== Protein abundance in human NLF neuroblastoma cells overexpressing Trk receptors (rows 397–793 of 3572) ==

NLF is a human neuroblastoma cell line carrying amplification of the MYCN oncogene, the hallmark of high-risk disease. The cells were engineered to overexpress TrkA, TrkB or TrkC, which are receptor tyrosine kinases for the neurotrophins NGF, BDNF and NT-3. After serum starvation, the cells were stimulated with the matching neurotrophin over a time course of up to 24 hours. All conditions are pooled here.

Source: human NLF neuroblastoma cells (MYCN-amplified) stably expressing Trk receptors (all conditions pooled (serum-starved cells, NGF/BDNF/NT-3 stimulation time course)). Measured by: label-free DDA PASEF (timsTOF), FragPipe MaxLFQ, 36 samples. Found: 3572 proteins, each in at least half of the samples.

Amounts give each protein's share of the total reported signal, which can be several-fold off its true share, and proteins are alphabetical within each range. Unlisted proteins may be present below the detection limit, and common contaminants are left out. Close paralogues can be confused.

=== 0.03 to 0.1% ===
Symbol,Accession,Protein name
AARS1,P49588,"Alanine--tRNA ligase, cytoplasmic"
AASDHPPT,Q9NRN7,L-aminoadipate-semialdehyde dehydrogenase-phosphopantetheinyl transferase
ACAA2,P42765,"3-ketoacyl-CoA thiolase, mitochondrial"
ACLY,P53396,ATP-citrate synthase
ACTN1,P12814,Alpha-actinin-1
ACTR3,P61158,Actin-related protein 3
ADSS2,P30520,Adenylosuccinate synthetase isozyme 2
AHSA1,O95433,Activator of 90 kDa heat shock protein ATPase homolog 1
ALCAM,Q13740,CD166 antigen
ALDH18A1,P54886,Delta-1-pyrroline-5-carboxylate synthase
ALDH7A1,P49419,Alpha-aminoadipic semialdehyde dehydrogenase
ANXA6,P08133,Annexin A6
API5,Q9BZZ5,Apoptosis inhibitor 5
ARPC1A,Q92747,Actin-related protein 2/3 complex subunit 1A
ARPC4,P59998,Actin-related protein 2/3 complex subunit 4
ASCC3,Q8N3C0,Activating signal cointegrator 1 complex subunit 3
ATP1A1,P05023,Sodium/potassium-transporting ATPase subunit alpha-1
ATP5F1A,P25705,"ATP synthase F(1) complex subunit alpha, mitochondrial"
ATP5PB,P24539,"ATP synthase peripheral stalk subunit b, mitochondrial"
BANF1,O75531,Barrier-to-autointegration factor
BCAP31,P51572,B-cell receptor-associated protein 31
BCAS2,O75934,Pre-mRNA-splicing factor SPF27
BID,P55957,BH3-interacting domain death agonist
BLVRA,P53004,Biliverdin reductase A
BTF3L4,Q96K17,Transcription factor BTF3 homolog 4
CANX,P27824,Calnexin
CAP1,Q01518,Adenylyl cyclase-associated protein 1
CBX5,P45973,Chromobox protein homolog 5
CCAR2,Q8N163,Cell cycle and apoptosis regulator protein 2
CCDC86,Q9H6F5,Coiled-coil domain-containing protein 86
CCT8,P50990,T-complex protein 1 subunit theta
CDC37,Q16543,Hsp90 co-chaperone Cdc37
CDK1,P06493,Cyclin-dependent kinase 1
CELF1,Q92879,CUGBP Elav-like family member 1
CEP170,Q5SW79,Centrosomal protein of 170 kDa
CEP350,Q5VT06,Centrosome-associated protein 350
CHD7,Q9P2D1,Chromodomain-helicase-DNA-binding protein 7
CHORDC1,Q9UHD1,Cysteine and histidine-rich domain-containing protein 1
CKB,P12277,Creatine kinase B-type
CLTA,P09496,Clathrin light chain A
CMPK1,P30085,UMP-CMP kinase
CNN3,Q15417,Calponin-3
CNPY2,Q9Y2B0,Protein canopy homolog 2
COPA,P53621,Coatomer subunit alpha
COX5B,P10606,"Cytochrome c oxidase subunit 5B, mitochondrial"
COX6A1,P12074,"Cytochrome c oxidase subunit 6A1, mitochondrial"
CPSF7,Q8N684,Cleavage and polyadenylation specificity factor subunit 7
CSE1L,P55060,Exportin-2
CSNK2A1,P68400,Casein kinase II subunit alpha
CSNK2B,P67870,Casein kinase II subunit beta
CTNND1,O60716,Catenin delta-1
CTTN,Q14247,Src substrate cortactin
CYFIP1,Q7L576,Cytoplasmic FMR1-interacting protein 1
DARS1,P14868,"Aspartate--tRNA ligase, cytoplasmic"
DAZAP1,Q96EP5,DAZ-associated protein 1
DCTPP1,Q9H773,dCTP pyrophosphatase 1
DDT,P30046,D-dopachrome decarboxylase
DDX21,Q9NR30,Nucleolar RNA helicase 2
DDX6,P26196,Probable ATP-dependent RNA helicase DDX6
DIAPH1,O60610,Protein diaphanous homolog 1
DKC1,O60832,H/ACA ribonucleoprotein complex subunit DKC1
DNAJA1,P31689,DnaJ homolog subfamily A member 1
DPYSL3,Q14195,Dihydropyrimidinase-related protein 3
EBNA1BP2,Q99848,Probable rRNA-processing protein EBP2
ECHS1,P30084,"Enoyl-CoA hydratase, mitochondrial"
EFTUD2,Q15029,116 kDa U5 small nuclear ribonucleoprotein component
EIF1,P41567,Eukaryotic translation initiation factor 1
EIF2B1,Q14232,Translation initiation factor eIF2B subunit alpha
EIF3H,O15372,Eukaryotic translation initiation factor 3 subunit H
EIF4A3,P38919,Eukaryotic initiation factor 4A-III
EIF4G1,Q04637,Eukaryotic translation initiation factor 4 gamma 1
EIF4G3,O43432,Eukaryotic translation initiation factor 4 gamma 3
EIF4H,Q15056,Eukaryotic translation initiation factor 4H
EML4,Q9HC35,Echinoderm microtubule-associated protein-like 4
EPRS1,P07814,Bifunctional glutamate/proline--tRNA ligase
EWSR1,Q01844,RNA-binding protein EWS
EZR,P15311,Ezrin
FARSB,Q9NSD9,Phenylalanine--tRNA ligase beta subunit
FDXR,P22570,"NADPH:adrenodoxin oxidoreductase, mitochondrial"
FERMT2,Q96AC1,Fermitin family homolog 2
FKBP1A,P62942,Peptidyl-prolyl cis-trans isomerase FKBP1A
FLNB,O75369,Filamin-B
G3BP2,Q9UN86,Ras GTPase-activating protein-binding protein 2
G6PD,P11413,Glucose-6-phosphate 1-dehydrogenase
GAP43,P17677,Neuromodulin
GARS1,P41250,Glycine--tRNA ligase
GLO1,Q04760,Lactoylglutathione lyase
GLS,O94925,"Glutaminase kidney isoform, mitochondrial"
GLUD1,P00367,"Glutamate dehydrogenase 1, mitochondrial"
GON7,Q9BXV9,EKC/KEOPS complex subunit GON7
GPANK1,O95872,G patch domain and ankyrin repeat-containing protein 1
GSPT1,P15170,Eukaryotic peptide chain release factor GTP-binding subunit ERF3A
H1-5,P16401,Histone H1.5
HMGB3,O15347,High mobility group protein B3
HMGN1,P05114,Non-histone chromosomal protein HMG-14
HNRNPUL1,Q9BUJ2,Heterogeneous nuclear ribonucleoprotein U-like protein 1
IDH1,O75874,Isocitrate dehydrogenase [NADP] cytoplasmic
IDH2,P48735,"Isocitrate dehydrogenase [NADP], mitochondrial"
IGF2BP1,Q9NZI8,Insulin-like growth factor 2 mRNA-binding protein 1
IPO5,O00410,Importin-5
IPO7,O95373,Importin-7
ISOC1,Q96CN7,Isochorismatase domain-containing protein 1
KDM1A,O60341,Lysine-specific histone demethylase 1A
LARS1,Q9P2J5,"Leucine--tRNA ligase, cytoplasmic"
LEO1,Q8WVC0,RNA polymerase-associated protein LEO1
LMNB2,Q03252,Lamin-B2
LRPPRC,P42704,"Leucine-rich PPR motif-containing protein, mitochondrial"
LRRC47,Q8N1G4,Leucine-rich repeat-containing protein 47
MAGED2,Q9UNF1,Melanoma-associated antigen D2
MAGOH,P61326,Protein mago nashi homolog
MAOA,P21397,Amine oxidase [flavin-containing] A
MAP1B,P46821,Microtubule-associated protein 1B
MCM4,P33991,DNA replication licensing factor MCM4
MCM5,P33992,DNA replication licensing factor MCM5
MYL12B,O14950,Myosin regulatory light chain 12B
MYL6,P60660,Myosin light polypeptide 6
NAA10,P41227,N-alpha-acetyltransferase 10
NACA,E9PAV3,"Nascent polypeptide-associated complex subunit alpha, muscle-specific form"
NARS1,O43776,"Asparagine--tRNA ligase, cytoplasmic"
NDUFA5,Q16718,NADH dehydrogenase [ubiquinone] 1 alpha subcomplex subunit 5
NDUFB9,Q9Y6M9,NADH dehydrogenase [ubiquinone] 1 beta subcomplex subunit 9
NDUFS2,O75306,"NADH dehydrogenase [ubiquinone] iron-sulfur protein 2, mitochondrial"
NES,P48681,Nestin
NOP58,Q9Y2X3,Nucleolar protein 58
NPLOC4,Q8TAT6,Nuclear protein localization protein 4 homolog
NSDHL,Q15738,"Sterol-4-alpha-carboxylate 3-dehydrogenase, decarboxylating"
NUMA1,Q14980,Nuclear mitotic apparatus protein 1
PABPN1,Q86U42,Polyadenylate-binding protein 2
PAPSS1,O43252,Bifunctional 3'-phosphoadenosine 5'-phosphosulfate synthase 1
PCBP2,Q15366,Poly(rC)-binding protein 2
PCMT1,P22061,Protein-L-isoaspartate(D-aspartate) O-methyltransferase
PEPD,P12955,Xaa-Pro dipeptidase
PFAS,O15067,Phosphoribosylformylglycinamidine synthase
PGD,P52209,"6-phosphogluconate dehydrogenase, decarboxylating"
PHB1,P35232,Prohibitin 1
PLIN3,O60664,Perilipin-3
PLS3,P13797,Plastin-3
PNPO,Q9NVS9,Pyridoxine-5'-phosphate oxidase
POLE3,Q9NRF9,DNA polymerase epsilon subunit 3
POLR1G,O15446,DNA-directed RNA polymerase I subunit RPA34
PPA1,Q15181,Inorganic pyrophosphatase
PPID,Q08752,Peptidyl-prolyl cis-trans isomerase D
PPIL1,Q9Y3C6,Peptidyl-prolyl cis-trans isomerase-like 1
PPP1CB,P62140,Serine/threonine-protein phosphatase PP1-beta catalytic subunit
PRDX3,P30048,"Thioredoxin-dependent peroxide reductase, mitochondrial"
PRDX4,Q13162,Peroxiredoxin-4
PRMT5,O14744,Protein arginine N-methyltransferase 5
PRPF8,Q6P2Q9,Pre-mRNA-processing-splicing factor 8
PRPS1,P60891,Ribose-phosphate pyrophosphokinase 1
PSMA1,P25786,Proteasome subunit alpha type-1
PSMA2,P25787,Proteasome subunit alpha type-2
PSMA3,P25788,Proteasome subunit alpha type-3
PSMA7,O14818,Proteasome subunit alpha type-7
PSMC2,P35998,26S proteasome regulatory subunit 7
PSMC4,P43686,26S proteasome regulatory subunit 6B
PSMC5,P62195,26S proteasome regulatory subunit 8
PSMD1,Q99460,26S proteasome non-ATPase regulatory subunit 1
PSMD14,O00487,26S proteasome non-ATPase regulatory subunit 14
PSME1,Q06323,Proteasome activator complex subunit 1
PSME3,P61289,Proteasome activator complex subunit 3
PTRH2,Q9Y3E5,"Peptidyl-tRNA hydrolase 2, mitochondrial"
RAB11B,Q15907,Ras-related protein Rab-11B
RAB7A,P51149,Ras-related protein Rab-7a
RAC1,P63000,Ras-related C3 botulinum toxin substrate 1
RBBP7,Q16576,Histone-binding protein RBBP7
RBM14,Q96PK6,RNA-binding protein 14
RO60,P10155,RNA-binding protein RO60
RPA1,P27694,Replication protein A 70 kDa DNA-binding subunit
RPL10,P27635,Large ribosomal subunit protein uL16
RPL12,P30050,Large ribosomal subunit protein uL11
RPL18A,Q02543,Large ribosomal subunit protein eL20
RPL19,P84098,Large ribosomal subunit protein eL19
RPL23,P62829,Large ribosomal subunit protein uL14
RPL26,P61254,Large ribosomal subunit protein uL24
RPL27A,P46776,Large ribosomal subunit protein uL15
RPL36,Q9Y3U8,Large ribosomal subunit protein eL36
RPL9,P32969,Large ribosomal subunit protein uL6
RPN1,P04843,Dolichyl-diphosphooligosaccharide--protein glycosyltransferase subunit 1
RPRD1B,Q9NQG5,Regulation of nuclear pre-mRNA domain-containing protein 1B
RPS17,P08708,Small ribosomal subunit protein eS17
RPS19,P39019,Small ribosomal subunit protein eS19
RPS26,P62854,Small ribosomal subunit protein eS26
RPS27A,P62979,Ubiquitin-ribosomal protein eS31 fusion protein
RPS29,P62273,Small ribosomal subunit protein uS14
RPS3,P23396,Small ribosomal subunit protein uS3
RPS4X,P62701,"Small ribosomal subunit protein eS4, X isoform"
RSL1D1,O76021,Ribosomal L1 domain-containing protein 1
RTN4,Q9NQC3,Reticulon-4
RUVBL1,Q9Y265,RuvB-like 1
S100A11,P31949,Protein S100-A11
SAE1,Q9UBE0,SUMO-activating enzyme subunit 1
SALL2,Q9Y467,Sal-like protein 2
SAP18,O00422,Histone deacetylase complex subunit SAP18
SARNP,P82979,SAP domain-containing ribonucleoprotein
SCARF2,Q96GP6,Scavenger receptor class F member 2
SEC22B,O75396,Vesicle-trafficking protein SEC22b
SEC23A,Q15436,Protein transport protein Sec23A
SEC23B,Q15437,Protein transport protein Sec23B
SET,Q01105,Protein SET
SF3B5,Q9BWJ5,Splicing factor 3B subunit 5
SH3BGRL3,Q9H299,SH3 domain-binding glutamic acid-rich-like protein 3
SKP1,P63208,S-phase kinase-associated protein 1
SLTM,Q9NWH9,SAFB-like transcription modulator
SMAP,O00193,Small acidic protein
SMARCA5,O60264,SWI/SNF-related matrix-associated actin-dependent regulator of chromatin subfamily A member 5
SMARCC1,Q92922,SWI/SNF complex subunit SMARCC1
SMC3,Q9UQE7,Structural maintenance of chromosomes protein 3
SNRNP40,Q96DI7,U5 small nuclear ribonucleoprotein 40 kDa protein
SNRNP70,P08621,U1 small nuclear ribonucleoprotein 70 kDa
SNRPA,P09012,U1 small nuclear ribonucleoprotein A
SNRPC,P09234,U1 small nuclear ribonucleoprotein C
SNRPD3,P62318,Small nuclear ribonucleoprotein Sm D3
SNX3,O60493,Sorting nexin-3
SNX8,Q9Y5X2,Sorting nexin-8
SRRM2,Q9UQ35,Serine/arginine repetitive matrix protein 2
SRSF10,O75494,Serine/arginine-rich splicing factor 10
SRSF9,Q13242,Serine/arginine-rich splicing factor 9
STRAP,Q9Y3F4,Serine-threonine kinase receptor-associated protein
SUMO1,P63165,Small ubiquitin-related modifier 1
TARS1,P26639,"Threonine--tRNA ligase 1, cytoplasmic"
TCOF1,Q13428,Treacle protein
TNPO1,Q92973,Transportin-1
TPM1,P09493,Tropomyosin alpha-1 chain
TPR,P12270,Nucleoprotein TPR
TPT1,P13693,Translationally-controlled tumor protein
TRAP1,Q12931,"Heat shock protein 75 kDa, mitochondrial"
TTC1,Q99614,Tetratricopeptide repeat protein 1
TXLNA,P40222,Alpha-taxilin
TXNDC17,Q9BRA2,Thioredoxin domain-containing protein 17
TXNL1,O43396,Thioredoxin-like protein 1
U2SURP,O15042,U2 snRNP-associated SURP motif-containing protein
UBA2,Q9UBT2,SUMO-activating enzyme subunit 2
UBE2I,P63279,SUMO-conjugating enzyme UBC9
UBXN7,O94888,UBX domain-containing protein 7
UQCRB,P14927,Cytochrome b-c1 complex subunit 7
UQCRH,P07919,"Cytochrome b-c1 complex subunit 6, mitochondrial"
WARS1,P23381,"Tryptophan--tRNA ligase, cytoplasmic"
WDR1,O75083,WD repeat-containing protein 1
ZNF207,O43670,BUB3-interacting and GLEBS motif-containing protein ZNF207
ZNRD2,O60232,Protein ZNRD2

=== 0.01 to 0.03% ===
Gene name,Accession,Protein
ABCF1,Q8NE71,ATP-binding cassette sub-family F member 1
ACIN1,Q9UKV3,Apoptotic chromatin condensation inducer in the nucleus
ADSL,P30566,Adenylosuccinate lyase
AHNAK,Q09666,Neuroblast differentiation-associated protein AHNAK
AIP,O00170,AH receptor-interacting protein
AKR1C1,Q04828,Aldo-keto reductase family 1 member C1
ALDOC,P09972,Fructose-bisphosphate aldolase C
ANP32E,Q9BTT0,Acidic leucine-rich nuclear phosphoprotein 32 family member E
ANXA5,P08758,Annexin A5
ARL8A,Q96BM9,ADP-ribosylation factor-like protein 8A
ARPC2,O15144,Actin-related protein 2/3 complex subunit 2
ATP2A2,P16615,Sarcoplasmic/endoplasmic reticulum calcium ATPase 2
ATP5PO,P48047,"ATP synthase peripheral stalk subunit OSCP, mitochondrial"
ATXN10,Q9UBB4,Ataxin-10
BICD2,Q8TD16,Protein bicaudal D homolog 2
BSG,P35613,Basigin
BUB3,O43684,Mitotic checkpoint protein BUB3
CAD,P27708,Multifunctional protein CAD
CALD1,Q05682,Caldesmon
CAPZB,P47756,F-actin-capping protein subunit beta
CARHSP1,Q9Y2V2,Calcium-regulated heat-stable protein 1
CBS,P35520,Cystathionine beta-synthase
CBX1,P83916,Chromobox protein homolog 1
CDV3,Q9UKY7,Protein CDV3 homolog
CLINT1,Q14677,Clathrin interactor 1
CLIP2,Q9UDT6,CAP-Gly domain-containing linker protein 2
CNBP,P62633,CCHC-type zinc finger nucleic acid binding protein
CNN2,Q99439,Calponin-2
CNPY3,Q9BT09,Protein canopy homolog 3
COL19A1,Q14993,Collagen alpha-1(XIX) chain
COPB1,P53618,Coatomer subunit beta
COPB2,P35606,Coatomer subunit beta'
COPE,O14579,Coatomer subunit epsilon
COX17,Q14061,Cytochrome c oxidase copper chaperone
COX4I1,P13073,"Cytochrome c oxidase subunit 4 isoform 1, mitochondrial"
CPSF6,Q16630,Cleavage and polyadenylation specificity factor subunit 6
CSRP2,Q16527,Cysteine and glycine-rich protein 2
CUL4B,Q13620,Cullin-4B
CYCS,P99999,Cytochrome c
DDAH1,O94760,"N(G),N(G)-dimethylarginine dimethylaminohydrolase 1"
DDX18,Q9NVP1,ATP-dependent RNA helicase DDX18
DDX23,Q9BUQ8,Probable ATP-dependent RNA helicase DDX23
DDX42,Q86XP3,ATP-dependent RNA helicase DDX42
DHX15,O43143,ATP-dependent RNA helicase DHX15
DIDO1,Q9BTC0,Death-inducer obliterator 1
DNAJA2,O60884,DnaJ homolog subfamily A member 2
DNAJC7,Q99615,DnaJ homolog subfamily C member 7
DNAJC8,O75937,DnaJ homolog subfamily C member 8
DOCK4,Q8N1I0,Dedicator of cytokinesis protein 4
DPYSL5,Q9BPU6,Dihydropyrimidinase-related protein 5
DSTN,P60981,Destrin
DYNLL1,P63167,"Dynein light chain 1, cytoplasmic"
DYNLRB1,Q9NP97,Dynein light chain roadblock-type 1
EDF1,O60869,Endothelial differentiation-related factor 1
EIF2A,Q9BY44,Eukaryotic translation initiation factor 2A
EIF3B,P55884,Eukaryotic translation initiation factor 3 subunit B
EIF3E,P60228,Eukaryotic translation initiation factor 3 subunit E
ELOC,Q15369,Elongin-C
ERP29,P30040,Endoplasmic reticulum resident protein 29
ERP44,Q9BS26,Endoplasmic reticulum resident protein 44
ETF1,P62495,Eukaryotic peptide chain release factor subunit 1
ETFA,P13804,"Electron transfer flavoprotein subunit alpha, mitochondrial"
FARSA,Q9Y285,Phenylalanine--tRNA ligase alpha subunit
FHL1,Q13642,Four and a half LIM domains protein 1
FLOT1,O75955,Flotillin-1
GCN1,Q92616,Stalled ribosome sensor GCN1
GMPS,P49915,GMP synthase [glutamine-hydrolyzing]
GTF2I,P78347,General transcription factor II-I
GTPBP4,Q9BZE4,GTP-binding protein 4
HADHA,P40939,"Trifunctional enzyme subunit alpha, mitochondrial"
HDLBP,Q00341,Vigilin
HNRNPH2,P55795,Heterogeneous nuclear ribonucleoprotein H2
HSD17B4,P51659,Peroxisomal multifunctional enzyme type 2
KIAA1671,Q9BY89,Uncharacterized protein KIAA1671
KIF5B,P33176,Kinesin-1 heavy chain
KPNA4,O00629,Importin subunit alpha-3
KTN1,Q86UP2,Kinectin
LAMC1,P11047,Laminin subunit gamma-1
LAP3,P28838,Cytosol aminopeptidase
LONP1,P36776,"Lon protease homolog, mitochondrial"
LPP,Q93052,Lipoma-preferred partner
MAP4,P27816,Microtubule-associated protein 4
MPST,P25325,3-mercaptopyruvate sulfurtransferase
MRPL12,P52815,Large ribosomal subunit protein bL12m
MRPL50,Q8N5N7,Large ribosomal subunit protein mL50
MRTO4,Q9UKD2,mRNA turnover protein 4 homolog
MXRA7,P84157,Matrix-remodeling-associated protein 7
MYG1,Q9HB07,MYG1 exonuclease
NAA15,Q9BXJ9,"N-alpha-acetyltransferase 15, NatA auxiliary subunit"
NHERF1,O14745,Na(+)/H(+) exchange regulatory cofactor NHE-RF1
NIP7,Q9Y221,60S ribosome subunit biogenesis protein NIP7 homolog
NKTR,P30414,NK-tumor recognition protein
NNT,Q13423,"NAD(P) transhydrogenase, mitochondrial"
NPEPPS,P55786,Puromycin-sensitive aminopeptidase
NPM3,O75607,Nucleoplasmin-3
NSUN2,Q08J23,RNA cytosine C(5)-methyltransferase NSUN2
NUDT1,P36639,Oxidized purine nucleoside triphosphate hydrolase
NUP155,O75694,Nuclear pore complex protein Nup155
NUP214,P35658,Nuclear pore complex protein Nup214
NUTF2,P61970,Nuclear transport factor 2
PDCD6,O75340,Programmed cell death protein 6
PDHA1,P08559,"Pyruvate dehydrogenase E1 component subunit alpha, somatic form, mitochondrial"
PHPT1,Q9NRX4,14 kDa phosphohistidine phosphatase
PIN1,Q13526,Peptidyl-prolyl cis-trans isomerase NIMA-interacting 1
PLPBP,O94903,Pyridoxal phosphate homeostasis protein
PNN,Q9H307,Pinin
PPM1A,P35813,Protein phosphatase 1A
PPP1CC,P36873,Serine/threonine-protein phosphatase PP1-gamma catalytic subunit
PRKCA,P17252,Protein kinase C alpha type
PRPF4,O43172,U4/U6 small nuclear ribonucleoprotein Prp4
PRPF6,O94906,Pre-mRNA-processing factor 6
PSAP,P07602,Prosaposin
PSMC1,P62191,26S proteasome regulatory subunit 4
PSMC3,P17980,26S proteasome regulatory subunit 6A
PSMD12,O00232,26S proteasome non-ATPase regulatory subunit 12
PSMD7,P51665,26S proteasome non-ATPase regulatory subunit 7
PSMD9,O00233,26S proteasome non-ATPase regulatory subunit 9
PSMG4,Q5JS54,Proteasome assembly chaperone 4
QDPR,P09417,Dihydropteridine reductase
RAB10,P61026,Ras-related protein Rab-10
RAB2B,Q8WUD1,Ras-related protein Rab-2B
RAD23A,P54725,UV excision repair protein RAD23 homolog A
RAD23B,P54727,UV excision repair protein RAD23 homolog B
RANBP2,P49792,E3 SUMO-protein ligase RanBP2
RARS1,P54136,"Arginine--tRNA ligase, cytoplasmic"
RBM12,Q9NTZ6,RNA-binding protein 12
RBM25,P49756,RNA-binding protein 25
RCC1,P18754,Regulator of chromosome condensation
RPL22,P35268,Large ribosomal subunit protein eL22
RPL24,P83731,Large ribosomal subunit protein eL24
RPL35,P42766,Large ribosomal subunit protein uL29
RPS25,P62851,Small ribosomal subunit protein eS25
RRP15,Q9Y3B9,RRP15-like protein
SAR1A,Q9NR31,Small COPII coat GTPase SAR1A
SDF2,Q99470,Stromal cell-derived factor 2
SEC61B,P60468,Protein transport protein Sec61 subunit beta
SF3A2,Q15428,Splicing factor 3A subunit 2
SGTA,O43765,Small glutamine-rich tetratricopeptide repeat-containing protein alpha
SHMT2,P34897,"Serine hydroxymethyltransferase, mitochondrial"
SMARCE1,Q969G3,SWI/SNF-related matrix-associated actin-dependent regulator of chromatin subfamily E member 1
SMU1,Q2TAY7,WD40 repeat-containing protein SMU1
SRRT,Q9BXP5,Serrate RNA effector molecule homolog
SRSF6,Q13247,Serine/arginine-rich splicing factor 6
TBCD,Q9BTW9,Tubulin-specific chaperone D
TCERG1,O14776,Transcription elongation regulator 1
TUBA8,Q9NY65,Tubulin alpha-8 chain
U2AF2,P26368,Splicing factor U2AF 65 kDa subunit
UBAP2L,Q14157,Ubiquitin-associated protein 2-like
UBQLN2,Q9UHD9,Ubiquilin-2
UBXN1,Q04323,UBX domain-containing protein 1
UMPS,P11172,Uridine 5'-monophosphate synthase
UQCRC1,P31930,"Cytochrome b-c1 complex subunit 1, mitochondrial"
USO1,O60763,General vesicular transport factor p115
USP14,P54578,Ubiquitin carboxyl-terminal hydrolase 14
XPO1,O14980,Exportin-1
YTHDF2,Q9Y5A9,YTH domain-containing family protein 2
YTHDF3,Q7Z739,YTH domain-containing family protein 3